Proteins in serum-free conditioned medium of human MIA PaCa-2 pancreatic cancer cells [1-424 of 2545]

MIA PaCa-2 is a KRAS-mutant human pancreatic ductal adenocarcinoma cell line. These cells received a non-targeting control siRNA and were then starved of serum for 24 hours. The conditioned medium was cleared of debris, concentrated on a 3 kDa filter and analysed by label-free LC-MS/MS.

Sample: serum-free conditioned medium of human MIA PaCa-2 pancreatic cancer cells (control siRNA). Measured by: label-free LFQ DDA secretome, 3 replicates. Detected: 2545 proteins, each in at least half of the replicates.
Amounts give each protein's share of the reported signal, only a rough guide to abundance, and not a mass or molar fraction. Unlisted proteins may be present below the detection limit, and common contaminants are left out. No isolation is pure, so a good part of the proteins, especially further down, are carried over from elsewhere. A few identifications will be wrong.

| gene name | abundance (ppm) | annotated in |
| --- | --- | --- |
| VIM | 31000 | cytoplasm and cytoskeleton |
| ACTG1/ACTB | 23000 | cytoplasm and cytoskeleton |
| ENO1 | 21000 | cytoplasm and cell membrane |
| HSP90AA1 | 21000 | nucleus and cytoplasm |
| GAPDH | 20000 | cytoplasm and cytosol |
| TPI1 | 18000 | cytoplasm |
| HSPA8 | 16000 | cytoplasm and melanosome |
| TIMP1 | 16000 | secreted |
| EEF1A1/EEF1A1P5 | 15000 | cytoplasm and nucleus |
| NPM1 | 15000 | nucleus and nucleolus |
| PKM | 11000 | cytoplasm and nucleus |
| YWHAE | 11000 | nucleus and cytoplasm |
| ALDOA | 11000 | cytoplasm and myofibril |
| HSP90AB1 | 10000 | cytoplasm and melanosome |
| PPIA | 9800 | cytoplasm and secreted |
| NCL | 8500 | nucleus and nucleolus |
| HNRNPA2B1 | 8300 | nucleus and nucleoplasm |
| PFN1 | 8000 | cytoplasm and cytoskeleton |
| EEF2 | 7800 | cytoplasm and nucleus |
| CFL1 | 7700 | nucleus and cytoplasm |
| B2M | 7700 | secreted and cell surface |
| ACTN4 | 7000 | nucleus and cytoplasm |
| APP | 6900 | cell membrane and membrane |
| YWHAZ | 6800 | cytoplasm and melanosome |
| IGFBP6 | 6700 | secreted |
| CTSC | 6600 | lysosome |
| NME2 | 6600 | cytoplasm and cell projection |
| PRDX1 | 6500 | cytoplasm and melanosome |
| TIMP2 | 6300 | secreted |
| LOXL2 | 6200 | secreted and extracellular space |
| ALDH1A1 | 6200 | cytoplasm and cytosol |
| TUBA1C | 6100 | cytoplasm and cytoskeleton |
| S100A6 | 6100 | nucleus and cytoplasm |
| PSAP | 6100 | lysosome and secreted |
| NUCB1 | 5900 | Golgi and cytoplasm |
| SERPINA3 | 5900 | secreted |
| EZR | 5400 | apical cell membrane and cell projection |
| TUBB4B | 5400 | cytoplasm and cytoskeleton |
| HSPA4 | 5000 | cytoplasm |
| LMNA | 4700 | nucleus and nucleoplasm |
| PGK1 | 4700 | cytoplasm and cytosol |
| CLSTN1 | 4600 | postsynaptic cell membrane and endoplasmic reticulum |
| GSN | 4600 | cytoplasm and cytoskeleton |
| SOD1 | 4200 | cytoplasm and nucleus |
| KRT8 | 4000 | cytoplasm and nucleus |
| YWHAQ | 4000 | cytoplasm |
| TKT | 3900 |  |
| CLU | 3800 | secreted and cytoplasm |
| HSPA5 | 3800 | endoplasmic reticulum and melanosome |
| HNRNPA1/HNRNPA1L3 | 3800 | nucleus and cytoplasm |
| PGAM1 | 3400 |  |
| KRT18 | 3400 | nucleus and cytoplasm |
| LGALS3BP | 3400 | secreted and extracellular space |
| TPM3 | 3400 |  |
| UBA1 | 3200 | cytoplasm and mitochondrion |
| LGALS1 | 3100 | secreted and extracellular space |
| VCP | 3100 | cytoplasm and cytosol |
| EIF5A/EIF5AL1/EIF5A2 | 3000 | cytoplasm and nucleus |
| QSOX1 | 2900 | Golgi and secreted |
| CTSD | 2900 | lysosome and melanosome |
| PRDX6 | 2900 | cytoplasm and lysosome |
| YWHAG | 2900 | cytoplasm and cytosol |
| GRN | 2900 | secreted and lysosome |
| MT2A/MT1G | 2800 |  |
| COL1A2 | 2700 | secreted and extracellular space |
| HEXB | 2700 | lysosome and cytoplasmic vesicle |
| CALM3/CALM2/CALM1 | 2700 | cytoplasm and cytoskeleton |
| KLK6 | 2700 | secreted and nucleus |
| GOLM1 | 2600 | Golgi |
| LDHA | 2600 | cytoplasm |
| CALR | 2500 | endoplasmic reticulum and cytoplasm |
| HSPH1 | 2500 | cytoplasm |
| GPI | 2500 | cytoplasm and secreted |
| VCL | 2500 | cell membrane and cell junction |
| MIF | 2400 | secreted and cytoplasm |
| CCT8 | 2400 | cytoplasm and cytoskeleton |
| CD44 | 2400 | cell membrane and cell projection |
| FLNB | 2300 | cytoplasm and cell cortex |
| STIP1 | 2300 | cytoplasm and nucleus |
| FKBP4 | 2300 | cytoplasm and cytosol |
| HNRNPK | 2300 | cytoplasm and nucleus |
| PARK7 | 2200 | cell membrane and cytoplasm |
| MYH9 | 2200 | cytoplasm and cytoskeleton |
| HMGB1/HMGB1P1 | 2200 | nucleus and chromosome |
| AHCY | 2200 | cytoplasm and melanosome |
| CTSZ | 2200 | lysosome |
| SEMA3A | 2100 | secreted |
| HSPG2 | 2100 | secreted and extracellular space |
| FLNA | 2100 | cytoplasm and cell cortex |
| SCG2 | 2100 | secreted |
| CST3 | 2100 | secreted |
| ACTN1 | 2100 | cytoplasm and cytoskeleton |
| SRGN | 2000 | cytoplasmic granule and cytolytic granule |
| TXNRD1 | 2000 | cytoplasm and nucleus |
| SET | 2000 | cytoplasm and cytosol |
| GDI2 | 2000 | cytoplasm and membrane |
| CTSL | 2000 | lysosome and apical cell membrane |
| S100A11 | 2000 | cytoplasm and nucleus |
| TAGLN2 | 2000 |  |
| HNRNPC | 2000 |  |
| NPC2 | 1900 | secreted and endoplasmic reticulum |
| TBCA | 1900 | cytoplasm and cytoskeleton |
| PPIB | 1900 | virion and endoplasmic reticulum |
| LMAN2 | 1900 | endoplasmic reticulum and Golgi |
| UAP1 | 1900 | cytoplasm and cytosol |
| CCT2 | 1900 | cytoplasm |
| RPLP2 | 1900 |  |
| CLIC1 | 1900 | nucleus and cytoplasm |
| EIF4A1 | 1800 | cytoplasm and perinuclear region |
| TPT1 | 1800 | cytoplasm |
| WARS1 | 1800 | cytoplasm |
| TXN | 1800 | nucleus and cytoplasm |
| STMN1 | 1800 | cytoplasm and cytoskeleton |
| CAP1 | 1800 | cell membrane |
| CLTC | 1700 | cytoplasmic vesicle membrane and membrane |
| PLOD3 | 1700 | rough endoplasmic reticulum and endoplasmic reticulum |
| GLO1 | 1700 |  |
| HSPB1 | 1700 | cytoplasm and nucleus |
| AHNAK | 1700 | nucleus |
| PEBP1 | 1700 | cytoplasm |
| CXCL1 | 1600 | secreted |
| MSN | 1600 | cell membrane and cytoplasm |
| MDH2 | 1600 | mitochondrion |
| PDIA3 | 1600 | endoplasmic reticulum and melanosome |
| P4HB | 1600 | endoplasmic reticulum and melanosome |
| CCT5 | 1600 | cytoplasm and cytoskeleton |
| S100A4 | 1600 | secreted and nucleus |
| SERBP1 | 1600 | cytoplasm and nucleus |
| COL5A2 | 1600 | secreted and extracellular space |
| GSTP1 | 1600 | cytoplasm and mitochondrion |
| EEF1D | 1600 | nucleus |
| YWHAB | 1600 | cytoplasm and melanosome |
| AGRN | 1500 | secreted and extracellular space |
| CTSB | 1500 | lysosome and melanosome |
| PTMA | 1500 | nucleus |
| CCT3 | 1500 | cytoplasm |
| RPSA | 1500 | cell membrane and cytoplasm |
| HINT1 | 1500 | cytoplasm and nucleus |
| GLOD4 | 1400 |  |
| HSPA1B/HSPA1A | 1400 | cytoplasm and cytoskeleton |
| DAG1 | 1400 | secreted and extracellular space |
| PA2G4 | 1400 | cytoplasm and nucleus |
| TMSB4X | 1400 | cytoplasm and cytoskeleton |
| PSMA6 | 1400 | cytoplasm and nucleus |
| MDH1 | 1400 | cytoplasm and cytosol |
| RPS7 | 1400 | cytoplasm and cytoskeleton |
| PSMA5 | 1400 | cytoplasm and nucleus |
| SDF4 | 1300 | Golgi and cytoplasm |
| PCNA | 1300 | nucleus |
| RANBP2 | 1300 | nucleus and nuclear pore complex |
| HNRNPD | 1300 | nucleus and cytoplasm |
| FASN | 1300 | cytoplasm and melanosome |
| COTL1 | 1300 | cytoplasm and cytoskeleton |
| KPNB1 | 1300 | cytoplasm and nucleus |
| COL6A1 | 1300 | secreted and extracellular space |
| CCT6A | 1300 | cytoplasm |
| PLAU | 1200 | secreted |
| PPA1 | 1200 | cytoplasm |
| SYNCRIP | 1200 | cytoplasm and microsome |
| HMGA1 | 1200 | nucleus and chromosome |
| PNP | 1200 | cytoplasm |
| HDGF | 1200 | nucleus and cytoplasm |
| WDR1 | 1200 | cytoplasm and cytoskeleton |
| VGF | 1200 | secreted and cytoplasmic vesicle |
| DDX39B | 1200 | nucleus and cytoplasm |
| PSMA7 | 1200 | cytoplasm and nucleus |
| TCP1 | 1200 | cytoplasm and cytosol |
| EEF1G | 1200 |  |
| TFRC | 1200 | cell membrane and melanosome |
| RPS12 | 1200 | cytoplasm and nucleus |
| PDIA4 | 1200 | endoplasmic reticulum and melanosome |
| EEF1B2 | 1200 |  |
| SFPQ | 1100 | nucleus and cytoplasm |
| RPS27A/UBC | 1100 | cytoplasm and nucleus |
| PPP2R1A | 1100 | cytoplasm and nucleus |
| CACYBP | 1100 | nucleus and cytoplasm |
| SERPINF1 | 1100 | secreted and melanosome |
| SSB | 1100 | nucleus |
| PRDX2 | 1100 | cytoplasm |
| MMP1 | 1100 | secreted and extracellular space |
| PLEC | 1100 | cytoplasm and cytoskeleton |
| PRKCSH | 1100 | endoplasmic reticulum |
| PYGB | 1100 |  |
| KTN1 | 1100 | endoplasmic reticulum |
| RUVBL1 | 1000 | nucleus and nucleoplasm |
| SRSF1 | 1000 | cytoplasm and nucleus |
| LGMN | 1000 | lysosome |
| CNBP | 1000 | nucleus and cytoplasm |
| HSP90B1 | 1000 | endoplasmic reticulum and sarcoplasmic reticulum lumen |
| EIF3A | 1000 | cytoplasm |
| RACK1 | 1000 | cell membrane and cytoplasm |
| PSMA4 | 1000 | cytoplasm and nucleus |
| CTSA | 1000 | lysosome |
| PLOD1 | 1000 | rough endoplasmic reticulum membrane |
| PTX3 | 990 | secreted |
| LMNB1 | 980 | nucleus |
| HNRNPL | 980 | nucleus and nucleoplasm |
| CCT4 | 980 | cytoplasm and melanosome |
| ANP32A | 970 | nucleus and cytoplasm |
| RANBP1 | 970 |  |
| PABPC1 | 970 | cytoplasm and stress granule |
| HNRNPU | 950 |  |
| PSMA1 | 950 | cytoplasm and nucleus |
| PTPRF | 940 | membrane |
| PSMA3 | 940 | cytoplasm and nucleus |
| ADAM10 | 940 | cell membrane and Golgi |
| FUCA2 | 920 | secreted |
| CALU | 920 | endoplasmic reticulum and Golgi |
| HNRNPAB | 920 | nucleus and cytoplasm |
| HMGN2 | 910 | nucleus and cytoplasm |
| HSPD1 | 910 | mitochondrion |
| ILF3 | 910 | nucleus and nucleolus |
| TALDO1 | 900 | nucleus and cytoplasm |
| NAMPT | 890 | nucleus and cytoplasm |
| H2BC14/H2BC15/H2BC9/… | 890 | nucleus and chromosome |
| CEP112 | 880 | cytoplasm and cytoskeleton |
| SFN | 870 | cytoplasm and nucleus |
| EEF1A2 | 870 | endoplasmic reticulum |
| ARHGDIA | 870 | cytoplasm |
| RAN | 870 | nucleus and cytoplasm |
| PLS3 | 860 | cytoplasm |
| PSMD2 | 860 |  |
| NASP | 860 | cytoplasm and nucleus |
| G3BP1 | 860 | cytoplasm and cytosol |
| SERPINE1 | 860 | secreted |
| PTGES3 | 840 | cytoplasm |
| NONO | 840 | nucleus and nucleolus |
| PRMT1 | 840 | nucleus and nucleoplasm |
| TFPI | 830 | secreted and microsome membrane |
| DBI | 820 | endoplasmic reticulum and Golgi |
| MAP4 | 820 | cytoplasm and cytoskeleton |
| RUVBL2 | 810 | nucleus and nucleoplasm |
| TPM2 | 810 | cytoplasm and cytoskeleton |
| NUDC | 810 | cytoplasm and cytoskeleton |
| CXCL8 | 800 | secreted |
| PTBP1 | 800 | nucleus |
| PRCP | 800 | lysosome |
| HNRNPH1 | 790 | nucleus and nucleoplasm |
| GOT2 | 790 | mitochondrion and cell membrane |
| PSMA2 | 780 | cytoplasm and nucleus |
| PCMT1 | 780 | cytoplasm and cytosol |
| SMS | 770 |  |
| AKR1C1/AKR1C2 | 770 | cytoplasm and cytosol |
| HSP90AB2P | 770 | cytoplasm |
| LAMC1 | 770 | secreted and extracellular space |
| NUCB2 | 760 | Golgi and membrane |
| RNH1 | 760 | cytoplasm and nucleus |
| CTSV | 750 | lysosome |
| NUCKS1 | 750 | nucleus and chromosome |
| CCT7 | 750 | cytoplasm |
| SPTAN1 | 740 | cytoplasm and cytoskeleton |
| GMPS | 740 | cytoplasm and cytosol |
| PRSS1/PRSS3P2/PRSS2 | 740 | secreted and extracellular space |
| IQGAP1 | 740 | cell membrane and nucleus |
| PDIA6 | 740 | endoplasmic reticulum and cell membrane |
| CAPZA1 | 730 | cytoplasm and cytoskeleton |
| TPP1 | 730 | lysosome and melanosome |
| ANXA2/ANXA2P2 | 730 | secreted and extracellular space |
| HNRNPA3 | 720 | nucleus |
| HSPA9 | 710 | mitochondrion and nucleus |
| SUB1 | 710 | nucleus |
| MYL6 | 700 |  |
| TXNDC5 | 690 | endoplasmic reticulum |
| PCBP1 | 690 | nucleus and cytoplasm |
| NAP1L1 | 690 | nucleus and melanosome |
| RBMX/RBMXL1 | 680 | nucleus |
| GOT1 | 680 | cytoplasm |
| SERPINB9 | 670 | cytoplasm |
| RPL5 | 670 | cytoplasm and nucleus |
| APLP2 | 670 | cell membrane and nucleus |
| SERPINH1 | 670 | endoplasmic reticulum |
| HSPE1 | 670 | mitochondrion |
| NOLC1 | 660 | nucleus and nucleolus |
| CAPZB | 660 | cytoplasm and cytoskeleton |
| CSE1L | 660 | cytoplasm and nucleus |
| ANXA1 | 660 | nucleus and cytoplasm |
| IPO5 | 650 | cytoplasm and nucleus |
| EIF2S1 | 650 | cytoplasm and stress granule |
| GLA | 640 | lysosome |
| DDB1 | 640 | cytoplasm and nucleus |
| CBX3 | 640 | nucleus |
| GARS1 | 630 | cytoplasm and cell projection |
| TPR | 630 | nucleus and nuclear pore complex |
| PSMB1 | 630 | cytoplasm and nucleus |
| SH3BGRL3 | 630 | cytoplasm and cytosol |
| PPT1 | 630 | lysosome and secreted |
| HSPA13 | 630 | microsome and endoplasmic reticulum |
| CENPF | 630 | cytoplasm and perinuclear region |
| RBBP7 | 620 | nucleus |
| NACA | 620 | cytoplasm and nucleus |
| RPS28 | 620 | cytoplasm and cytosol |
| CAST | 620 |  |
| AHSA1 | 620 | cytoplasm and cytosol |
| PARP1 | 620 | chromosome and nucleus |
| OLA1 | 620 | cytoplasm and nucleus |
| SDC4 | 610 | membrane and secreted |
| HLA-A | 610 | cell membrane and endoplasmic reticulum |
| NPEPPS | 610 | cytoplasm and cytosol |
| UBE2L3 | 610 | nucleus and cytoplasm |
| TUBB | 610 | cytoplasm and cytoskeleton |
| NUTF2 | 600 | cytoplasm and cytosol |
| ACTR3 | 600 | cytoplasm and cytoskeleton |
| TNFRSF6B | 600 | secreted |
| GART | 590 |  |
| SERPINB6 | 590 | cytoplasm |
| PGD | 590 | cytoplasm |
| TLN1 | 580 | cell projection and ruffle membrane |
| SPTBN1 | 580 | cytoplasm and cytoskeleton |
| ADI1 | 580 | cytoplasm and nucleus |
| LIPA | 580 | lysosome |
| TGM2 | 570 | cytoplasm and cytosol |
| EPRS1 | 560 | cytoplasm and cytosol |
| ATP6AP2 | 550 | endoplasmic reticulum and lysosome |
| CXCL5 | 540 | secreted |
| PRDX4 | 540 | cytoplasm and endoplasmic reticulum |
| GGH | 540 | secreted and extracellular space |
| ANP32B | 540 | nucleus and cytoplasm |
| CDC37 | 540 | cytoplasm |
| ECM1 | 530 | secreted and extracellular space |
| ADAM9 | 530 | cell membrane and secreted |
| MAT2A | 530 |  |
| QPCT | 530 | secreted |
| MCM6 | 530 | nucleus and chromosome |
| EIF3C/EIF3CL | 530 | cytoplasm |
| XPO1 | 520 | cytoplasm and nucleus |
| GSTO1 | 520 | cytoplasm and cytosol |
| IPO7 | 520 | cytoplasm and nucleus |
| CORO1C | 520 | cell membrane and cell projection |
| DDT/DDTL | 510 | cytoplasm |
| FAM3C | 510 | secreted and cytoplasmic vesicle |
| FSTL1 | 510 | secreted |
| TARS1 | 510 | cytoplasm |
| PSME1 | 510 |  |
| COPA | 500 | cytoplasm and Golgi |
| FKBP1A | 500 | cytoplasm and cytosol |
| LTA4H | 500 | cytoplasm |
| XRCC6 | 500 | nucleus and chromosome |
| ADGRG6 | 500 | cell membrane |
| YWHAH | 500 |  |
| GLRX3 | 500 | cytoplasm and cytosol |
| ETF1 | 500 | cytoplasm |
| CCN1 | 500 | secreted |
| FKBP3 | 490 | nucleus |
| ATIC | 490 | cytoplasm and cytosol |
| ACLY | 490 | cytoplasm and cytosol |
| HEXA | 490 | lysosome |
| HNRNPA0 | 490 | nucleus |
| CSF1 | 480 | cell membrane and secreted |
| PSMB6 | 480 | cytoplasm and nucleus |
| ST13/ST13P5/ST13P4 | 480 | cytoplasm |
| DARS1 | 480 | cytoplasm and cytosol |
| ENO2 | 480 | cytoplasm and cell membrane |
| PRNP | 480 | cell membrane and Golgi |
| TCOF1 | 470 | nucleus and nucleolus |
| GAA | 470 | lysosome |
| KHDRBS1 | 470 | nucleus and cytoplasm |
| AARS1 | 470 | cytoplasm and nucleus |
| TUBA1B/TUBA4A | 460 | cytoplasm and cytoskeleton |
| PSMD1 | 460 |  |
| TRIM28 | 460 | nucleus |
| RPLP0/RPLP0P6 | 460 | nucleus and cytoplasm |
| HMGB2 | 460 | nucleus and chromosome |
| TXNL1 | 460 | cytoplasm and nucleus |
| MKI67 | 460 | chromosome and nucleus |
| IFI30 | 460 | secreted and lysosome |
| HARS1 | 460 | cytoplasm |
| SRSF6 | 460 | nucleus |
| PSMB2 | 450 | cytoplasm and nucleus |
| HPRT1 | 450 | cytoplasm |
| PSAT1 | 450 |  |
| PDCD5 | 450 |  |
| CHORDC1 | 440 |  |
| FUS | 440 | nucleus |
| MCM4 | 440 | nucleus and chromosome |
| IGF2R | 440 | Golgi and endosome membrane |
| LMNB2 | 440 | nucleus |
| GNPDA1 | 440 | cytoplasm |
| ACOT7 | 440 | cytoplasm and cytosol |
| AREG | 440 | membrane |
| DDX1 | 440 | nucleus and cytoplasm |
| XRCC5 | 440 | nucleus and nucleolus |
| CAPN2 | 430 | cytoplasm and cell membrane |
| RAD23B | 430 | nucleus and cytoplasm |
| USP5 | 430 | cytoplasm and stress granule |
| EIF4G1 | 430 | cytoplasm and nucleus |
| PAICS | 430 |  |
| CDV3 | 430 | cytoplasm |
| PSMB3 | 430 | cytoplasm and nucleus |
| PSMB7 | 430 | cytoplasm and nucleus |
| SUMO2 | 420 | nucleus and pml body |
| TPM4 | 420 | cytoplasm and cytoskeleton |
| AP2B1 | 420 | cell membrane and membrane |
| GM2A | 420 | lysosome |
| NARS1 | 420 | cytoplasm |
| ERH | 420 | nucleus |
| RPS3A | 420 | cytoplasm and nucleus |
| PTMS | 420 |  |
| FBLN1 | 410 | secreted and extracellular space |
| VPS35 | 410 | cytoplasm and membrane |
| YARS1 | 410 | cytoplasm and nucleus |
| H4C1 | 410 | nucleus and chromosome |
| SRSF2 | 410 | nucleus and nucleoplasm |
| KARS1 | 410 | cytoplasm and cytosol |
| KRT19 | 410 |  |
| HNRNPM | 400 | nucleus and nucleolus |
| SF3B3 | 400 | nucleus |
| RPLP1 | 400 |  |
| PSMB4 | 400 | cytoplasm and nucleus |
| EIF3B | 400 | cytoplasm and stress granule |
| COL18A1 | 400 | secreted and extracellular space |
| STRAP | 400 | cytoplasm and nucleus |
| SNRPG/SNRPGP15 | 400 | cytoplasm and cytosol |
| SF3B1 | 400 | nucleus |
| SLC39A10 | 400 | cell membrane and apical cell membrane |
| EIF5B | 400 | cytoplasm |
| CMPK1 | 400 | nucleus and cytoplasm |
| DBN1 | 400 | cytoplasm and cell projection |
| LDLR | 400 | cell membrane and membrane |
| MATR3 | 390 |  |
| ELOB | 390 | nucleus |
| MTHFD1 | 390 | cytoplasm |
| EIF4B | 390 |  |
| PCSK1N | 390 | secreted and Golgi |
| TUBB2A | 390 | cytoplasm and cytoskeleton |

Abundant cytosolic proteins such as vimentin, actin, glycolytic enzymes and HSP90 sit beside classically secreted proteins such as TIMP1, TIMP2, IGFBP6, LOXL2, clusterin and beta-2-microglobulin. Serum-free conditioned medium usually contains proteins released by dying cells and extracellular vesicles, so the intracellular proteins here are not necessarily actively secreted.